tolB (Tol-Pal system protein TolB) in Yersinia pestis

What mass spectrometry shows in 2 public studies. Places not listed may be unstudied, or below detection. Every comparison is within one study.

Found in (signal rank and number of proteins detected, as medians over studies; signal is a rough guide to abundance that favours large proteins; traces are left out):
- cultured cells | no. 150 of 1600 (1 study)
- flea proventriculus (Yersinia pestis with Xenopsylla cheopis) | no. 160 of 1300 (1 study)

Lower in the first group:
- Yersinia pestis KIM10+ grown in LB broth at 37 °C to mid-exponential phase | hdfR deletion vs wild type, grown at 37 °C | 1.6x (n=5)